Homo sapiens CAPZB – F-actin-capping protein subunit beta [P47756] (entries 1 to 263 of 1317)

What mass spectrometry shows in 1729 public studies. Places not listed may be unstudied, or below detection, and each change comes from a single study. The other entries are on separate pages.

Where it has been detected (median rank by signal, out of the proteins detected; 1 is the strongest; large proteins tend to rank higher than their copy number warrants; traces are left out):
  circulating osteoprogenitor cells | #28 of 2900 (1 study)
  memory T cells | #82 of 5500 (1 study)
  intermediate monocytes | #81 of 4100 (1 study)
  iPSC-derived microglia | #88 of 4800 (4 studies, 40 to 180)
  bone marrow mesenchymal progenitor cells | #82 of 3500 (1 study)
  CD4+CCR6+ T cells | #110 of 5000 (1 study)
  placenta barrier model | #130 of 7000 (1 study)
  kidney tubular epithelial cells | #150 of 9200 (1 study)
  macrophages | #98 of 3600 (2 studies, 78 to 120)
  induced regulatory T cells | #100 of 3500 (1 study)
  KURAMOCHI cells | #120 of 5100 (1 study)
  naive T cells | #130 of 5400 (1 study)
  CD34+ hematopoietic stem/progenitor cells | #150 of 7000 (1 study)
  microglia | #150 of 7200 (1 study)
  aortic smooth muscle cells | #130 of 5300 (1 study)
  neutrophils | #100 of 3100 (4 studies, 73 to 140)
  peripheral blood mononuclear cells | #150 of 5900 (5 studies, 130 to 270)
  adipose-derived stem cells | #110 of 3100 (1 study)
  mobilized peripheral blood CD34+ cells | #180 of 8300 (1 study)
  leukemic stem/progenitor cells | #170 of 7800 (1 study)
  IMR-90 cells | #170 of 7500 (1 study)
  osteoblasts | #170 of 7100 (1 study)
  platelets | #120 of 3100 (7 studies, 81 to 200)
  monocyte-derived mature dendritic cells (Homo sapiens with Human alphaherpesvirus 2) | #130 of 3900 (1 study)
  iPSC-derived macrophages | #150 of 4500 (4 studies, 110 to 200)
  mammary epithelial and breast cancer cell lines | #140 of 4300 (1 study)
  skin-derived mast cells | #140 of 4100 (1 study)
  blood platelets | #100 of 1900 (3 studies, 90 to 110)
  monocyte-derived mature dendritic cells (Homo sapiens with Human alphaherpesvirus 1) | #140 of 3900 (1 study)
  SNU-387 cells | #190 of 6300 (2 studies, 170 to 200)
  activated CD4+ T cells | #140 of 3400 (1 study)
  LOUCY cells | #140 of 3600 (1 study)
  mature monocyte-derived dendritic cells (Homo sapiens with human herpesvirus 2) | #150 of 3800 (1 study)
  peripheral blood leukocytes | #150 of 4100 (1 study)
  GAMG cells | #200 of 7000 (2 studies, 150 to 240)
  blood neutrophils | #140 of 3500 (10 studies, middle half 120 to 190)
  Huh7 cells (Homo sapiens with Zika virus) | #100 of 1800 (1 study)
  thoracic aorta | #200 of 6800 (1 study)
  monocyte-derived dendritic cells | #110 of 2100 (1 study)
  iPSC-derived astrocytes (Homo sapiens with JC polyomavirus) | #210 of 7600 (1 study)
  monocyte-derived mature dendritic cells | #160 of 3900 (1 study)
  CD4+ CAR-T cells | #180 of 5100 (1 study)
  SKM-1 cells | #200 of 6000 (1 study)
  Huh7 cells (Homo sapiens with Poliovirus) | #110 of 1800 (1 study)
  chronic lymphocytic leukemia cells | #160 of 3800 (3 studies, 140 to 160)
  pancreatic tumor | #190 of 5100 (4 studies, 130 to 420)
  HMy2.C1R cells | #230 of 7700 (1 study)
  DKFZ-BT66 cells | #200 of 5700 (1 study)
  mature monocyte-derived dendritic cells (Homo sapiens with human herpesvirus 1) | #160 of 3800 (1 study)
  CD8+ T cell clones | #140 of 2800 (1 study)
  AC16 cells (Homo sapiens with Severe acute respiratory syndrome coronavirus 2) | #180 of 4400 (1 study)
  NALM-6 cells | #240 of 8100 (1 study)
  naive B cells | #150 of 3300 (2 studies, 130 to 170)
  mature monocyte-derived dendritic cells | #160 of 3800 (1 study)
  HEL92.1.7 cells | #210 of 5800 (1 study)
  transplanted colon organoids | #180 of 4700 (1 study)
  cholangiocytes | #230 of 7500 (1 study)
  WI-38 cells | #140 of 2500 (1 study)
  NCH82 cells | #140 of 2600 (1 study)
  KG-1a cells | #210 of 6000 (1 study)
  HUVEC-CS cells | #210 of 5900 (1 study)
  pleura | #200 of 5500 (1 study)
  CD4+ T cells | #200 of 5200 (4 studies, 120 to 1200)
  skin organoid epidermis | #230 of 7100 (1 study)
  UT-7 cells | #210 of 5900 (1 study)
  AC16 cells | #230 of 6500 (2 studies, 170 to 280)
  colon goblet cells | #230 of 6800 (1 study)
  HSB-2 cells | #160 of 3300 (1 study)
  tumor-associated macrophages | #190 of 4700 (2 studies, 190 to 200)
  KG-1 cells | #220 of 6000 (1 study)
  CD3+ T cells | #160 of 3100 (1 study)
  regulatory T cells | #160 of 3100 (1 study)
  RS4;11 cells | #220 of 5800 (1 study)
  MFM223 and MDA-MB-231 cells | #240 of 6900 (1 study)
  neural stem cells | #260 of 8400 (2 studies, 120 to 400)
  bladder cancer cell lines | #200 of 4900 (1 study)
  KCNR cells | #270 of 8700 (1 study)
  choroid plexus organoids | #230 of 6300 (1 study)
  lentoid bodies | #270 of 8700 (1 study)
  THP-1 cells (Homo sapiens with Semliki Forest virus) | #200 of 4900 (1 study)
  HK-2 cells (Homo sapiens with Severe acute respiratory syndrome coronavirus 2) | #190 of 4300 (1 study)
  PL-21 cells | #220 of 5700 (1 study)
  Mono-Mac-6 cells | #220 of 6000 (1 study)
  TEX cells | #240 of 6800 (1 study)
  iPSC-derived dopaminergic neurons | #270 of 8800 (1 study)
  THP-1 macrophages | #180 of 4000 (10 studies, middle half 150 to 250)
  SCC13 cells | #190 of 4400 (1 study)
  low-density neutrophils | #170 of 3200 (1 study)
  OECM-1 cells | #240 of 6700 (1 study)
  adipose tissue mast cells | #160 of 3000 (1 study)
  intestinal epithelial cell monolayers | #220 of 5500 (1 study)
  BJ-5ta cells | #240 of 6400 (1 study)
  umbilical cord blood | #140 of 2200 (1 study)
  OPM-2 cells | #270 of 8100 (1 study)
  iPSC-derived cardiomyocyte differentiation culture | #200 of 4400 (1 study)
  LX-2 cells | #260 of 7300 (2 studies, 170 to 360)
  PEER cells | #180 of 3400 (1 study)
  cancer-associated fibroblasts | #250 of 6700 (2 studies, 190 to 320)
  1321N1 cells | #320 of 11000 (1 study)
  skin mast cells | #170 of 2900 (1 study)
  BxPC-3 cells | #180 of 3300 (3 studies, 180 to 250)
  monocytes | #170 of 2900 (4 studies, 100 to 200)
  conventional CD4+ T cells | #170 of 3000 (1 study)
  mesenchymal stem cells | #220 of 4800 (4 studies, 160 to 290)
  uterine fluid | #160 of 2400 (1 study)
  MEG-01 cells | #270 of 7300 (2 studies, 160 to 390)
  OCI-AML5 cells | #240 of 5900 (1 study)
  AML blasts | #240 of 5800 (2 studies, 220 to 260)
  ovarian tumor | #270 of 7300 (3 studies, 230 to 320)
  endothelial colony forming cells | #290 of 8300 (1 study)
  induced neurons | #250 of 5900 (5 studies, 170 to 1100)
  CCRF-CEM cells | #190 of 3600 (1 study)
  LP-1 cells | #290 of 8100 (1 study)
  epithelial cells | #170 of 2900 (1 study)
  ALL-SIL cells | #190 of 3300 (1 study)
  telencephalic organoids | #250 of 5900 (1 study)
  HK-2 cells | #220 of 4600 (2 studies, 200 to 240)
  KARPAS-45 cells | #190 of 3400 (1 study)
  dermal fibroblasts | #240 of 5300 (10 studies, middle half 160 to 380)
  SK-N-SH cells (Homo sapiens with Severe acute respiratory syndrome coronavirus 2) | #220 of 4600 (1 study)
  OE19 cells | #190 of 3200 (1 study)
  neural progenitor cells | #250 of 5700 (5 studies, 150 to 840)
  MM6 cells | #250 of 5900 (1 study)
  B cells | #180 of 2900 (3 studies, 120 to 320)
  A431 cells | #260 of 6200 (4 studies, 210 to 440)
  lymphoma cell lines | #320 of 9100 (1 study)
  P12-ICHIKAWA cells | #190 of 3300 (1 study)
  coronary artery smooth muscle cells | #200 of 3600 (2 studies, 180 to 220)
  monocytes (Homo sapiens with Zika virus) | #180 of 2800 (1 study)
  IGROV1 cells | #240 of 5200 (1 study)
  MV4-11 cells | #270 of 6300 (6 studies, 140 to 540)
  meibomian gland carcinoma cells | #210 of 3800 (1 study)
  AML cells | #260 of 6000 (3 studies, 250 to 470)
  pancreatic duct-like organoids | #240 of 5200 (2 studies, 220 to 260)
  OVSAHO cells | #240 of 5000 (1 study)
  monocyte-derived macrophages | #200 of 3400 (11 studies, middle half 130 to 230)
  HFFF2 cells | #280 of 6700 (1 study)
  BLM cells | #300 of 7700 (1 study)
  MOLT-16 cells | #200 of 3400 (1 study)
  RPTEC/TERT1 cells | #200 of 3300 (2 studies, 180 to 220)
  osteosarcoma cells | #290 of 7100 (1 study)
  SD-1 cells | #260 of 5700 (1 study)
  pancreatic tumor epithelium | #200 of 3200 (1 study)
  iPSC-derived neurons | #290 of 6800 (6 studies, 150 to 700)
  BT40 cells | #240 of 4600 (1 study)
  cultured cancer cells | #330 of 8300 (1 study)
  lung microvascular endothelial cells | #240 of 4600 (1 study)
  HUVEC | #280 of 6000 (7 studies, 190 to 630)
  A375R cells | #270 of 5600 (1 study)
  bone marrow mesenchymal stromal cells | #250 of 4800 (2 studies, 230 to 270)
  Kasumi-1 cells | #240 of 4500 (3 studies, 150 to 280)
  oral squamous cell carcinoma | #240 of 4600 (1 study)
  lung tumor | #250 of 4700 (5 studies, 150 to 590)
  ME-1 cells | #280 of 5800 (1 study)
  OCI-Ly1 cells | #320 of 7900 (1 study)
  bone marrow leukemic blasts | #170 of 2200 (1 study)
  MAST109 cells | #340 of 8700 (1 study)
  dermal lymphatic endothelial cells | #250 of 4600 (1 study)
  thymus | #200 of 3100 (1 study)
  SNU-C5 cells (Homo sapiens with Escherichia coli) | #350 of 9100 (1 study)
  epithelium overlying fibroblastic foci | #190 of 2500 (1 study)
  LPS141 cells | #300 of 6600 (1 study)
  Jurkat cells | #260 of 5000 (20 studies, middle half 200 to 360)
  OCI-AML2 cells | #270 of 5200 (2 studies, 250 to 290)
  H1299 cells | #320 of 7300 (3 studies, 230 to 550)
  Mast97 cells | #350 of 8700 (1 study)
  SK-MEL-147 cells | #340 of 8000 (1 study)
  sperm | #190 of 2600 (9 studies, middle half 180 to 200)
  CD8+ CAR-T cells | #300 of 6400 (1 study)
  metastatic pancreatic ductal adenocarcinoma tumor | #320 of 7000 (1 study)
  SNU-423 cells | #310 of 6600 (1 study)
  SIG-M5 cells | #290 of 5800 (1 study)
  T-ALL cells | #260 of 4800 (2 studies, 240 to 290)
  vertebra | #290 of 5700 (1 study)
  THP-1 cells | #260 of 4400 (19 studies, middle half 190 to 440)
  ileum | #230 of 3500 (1 study)
  CD8+ T cells | #190 of 2400 (4 studies, 140 to 420)
  ABC-1 cells | #220 of 3300 (1 study)
  KM12C cells | #320 of 6800 (1 study)
  T cells | #240 of 3700 (7 studies, 73 to 270)
  hTERT RPE-1 cells | #330 of 7100 (3 studies, 320 to 570)
  Huh7 cells (Homo sapiens with Dengue virus) | #160 of 1800 (1 study)
  synovial membrane | #320 of 7000 (1 study)
  LS180 cells | #400 of 11000 (1 study)
  KM12SM cells | #320 of 6700 (1 study)
  colon submucosa/wall | #210 of 3000 (1 study)
  ECRF24 cells | #220 of 3300 (1 study)
  pericytes | #310 of 6500 (1 study)
  white blood cells | #180 of 2100 (2 studies, 100 to 260)
  bronchial epithelial cells (Homo sapiens with Severe acute respiratory syndrome-related coronavirus) | #290 of 5400 (1 study)
  HBEC3-KT cells | #270 of 4600 (1 study)
  pelvis | #290 of 5400 (1 study)
  SK-MEL-28 cells | #330 of 7000 (2 studies, 280 to 380)
  HPB-ALL cells | #220 of 3200 (1 study)
  peripheral blood leukemia cells | #300 of 5600 (3 studies, 260 to 380)
  bronchial epithelial cells (Homo sapiens with Severe acute respiratory syndrome coronavirus 2) | #290 of 5400 (1 study)
  aortic endothelial cells | #310 of 6100 (2 studies, 210 to 410)
  MUTZ-3 cells | #260 of 4200 (1 study)
  iPSC-derived myoblasts | #300 of 5700 (1 study)
  HCCLM3 cells | #300 of 5800 (1 study)
  SNU-C5 cells | #350 of 8000 (1 study)
  medulloblastoma | #350 of 7700 (2 studies, 280 to 410)
  CaOV3 cells | #280 of 5000 (1 study)
  Huh7 cells | #320 of 6500 (14 studies, middle half 250 to 520)
  cardiac endothelial cells | #370 of 8400 (1 study)
  liver endothelial cells | #370 of 8400 (1 study)
  U1 cells (Homo sapiens with Human immunodeficiency virus 1) | #320 of 6400 (1 study)
  enteroids | #320 of 6300 (1 study)
  U937 cells | #300 of 5400 (6 studies, 200 to 440)
  EOL-1 cells | #310 of 5900 (1 study)
  epidermis of skin equivalent | #240 of 3700 (1 study)
  hepatic stellate cells | #320 of 6400 (1 study)
  3D bone model | #240 of 3300 (1 study)
  HMEC-1 cells | #240 of 3300 (1 study)
  liver sinusoidal endothelial cells | #340 of 6800 (1 study)
  bone marrow mesenchymal stem cells | #260 of 4000 (3 studies, 130 to 280)
  H9 embryonic stem cells | #280 of 4600 (1 study)
  SK-MEL-2 cells | #330 of 6600 (1 study)
  HCC1937 cells | #260 of 4100 (1 study)
  fibroblasts | #310 of 5700 (6 studies, 220 to 800)
  dental pulp stem cells | #270 of 4400 (1 study)
  WM239A cells | #350 of 7200 (1 study)
  HEL cells | #310 of 5500 (1 study)
  stratum corneum | #250 of 3500 (1 study)
  U251 cells | #310 of 5400 (3 studies, 220 to 680)
  SET-2 cells | #320 of 5900 (1 study)
  KBM-7 cells | #360 of 7500 (1 study)
  olfactory neuroepithelial cells | #230 of 2900 (1 study)
  BT-549 cells | #320 of 5900 (4 studies, 240 to 770)
  intestinal organoid monolayers (Homo sapiens with microbial community) | #340 of 6300 (1 study)
  BT-474 cells | #320 of 5800 (4 studies, 230 to 1100)
  blood outgrowth endothelial cells | #390 of 8300 (1 study)
  mammary xenograft tumor (Homo sapiens with Mus musculus) | #380 of 8100 (1 study)
  HPNE cells | #300 of 4900 (1 study)
  LNCaP AI cells | #350 of 6700 (1 study)
  A549 cells (Homo sapiens with Influenza B virus) | #310 of 5300 (1 study)
  MD55A3 cells | #370 of 7700 (1 study)
  HEK293 Flp-In cells | #390 of 8400 (1 study)
  lung endothelial cells | #400 of 8500 (1 study)
  THP-1 cells (Homo sapiens with Mycobacterium marinum) | #240 of 3100 (1 study)
  brain microvascular endothelial cells | #300 of 4900 (5 studies, 250 to 360)
  cerebral organoids | #320 of 5400 (9 studies, middle half 280 to 560)
  NCI-H1650 cells | #250 of 3300 (1 study)
  HPAC cells | #210 of 2400 (3 studies, 210 to 500)
  kidney endothelial cells | #400 of 8500 (1 study)
  HT-1080 cells | #310 of 5000 (5 studies, 170 to 390)
  PLB-985 cells | #330 of 5900 (1 study)
  cardiac fibroblasts | #250 of 3200 (2 studies, 240 to 250)
  LM2 cells | #370 of 7400 (1 study)
  meningioma | #140 of 1100 (3 studies, 110 to 180)
  OCI-AML3 cells | #290 of 4300 (3 studies, 200 to 350)
  WPMY-1 cells | #240 of 3100 (1 study)
  ovarian clear cell carcinoma cells | #340 of 6100 (1 study)
  KGN cells | #280 of 4100 (3 studies, 220 to 280)
  HFF-1 cells | #300 of 4700 (4 studies, 220 to 370)
  PANC-1 and stellate cell co-culture | #200 of 2200 (1 study)
  pancreatic cancer cell lines | #260 of 3500 (1 study)
  BE(2)-C cells | #320 of 5400 (2 studies, 200 to 450)
  brain endothelial cells | #400 of 8500 (1 study)
  SK-N-BE(2) cells | #360 of 6600 (2 studies, 190 to 520)
  ARPE-19 cells | #360 of 6600 (2 studies, 350 to 370)
  honeycomb cyst airway | #260 of 3500 (1 study)
  lung | #250 of 3100 (11 studies, middle half 230 to 320)